# Uncharacterized protein (NCU06915) in Neurospora crassa

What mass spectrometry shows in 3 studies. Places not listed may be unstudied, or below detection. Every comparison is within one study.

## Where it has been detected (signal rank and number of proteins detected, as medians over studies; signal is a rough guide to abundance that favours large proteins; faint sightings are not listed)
* cultured cells  rank 740 of 3200 (2 studies, 600 to 880)
* mycelium  rank 1200 of 3600 (1 study)
* conidia  rank 1900 of 3600 (1 study)